Title: PF3D7_0711400, Histone deacetylase complex subunit SAP18, putative in Plasmodium falciparum [Q8IBX6]

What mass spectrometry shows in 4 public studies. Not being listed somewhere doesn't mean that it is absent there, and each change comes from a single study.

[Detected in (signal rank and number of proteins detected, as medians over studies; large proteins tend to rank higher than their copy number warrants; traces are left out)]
* cultured cells (Plasmodium falciparum with Homo sapiens): rank 1400 of 2500 (1 study)
* gametocytes: rank 1900 of 4300 (1 study)
* asexual blood stage (Plasmodium falciparum with Homo sapiens): rank 2500 of 5900 (1 study)
* cultured cells: rank 2100 of 3800 (2 studies, 2000 to 2200)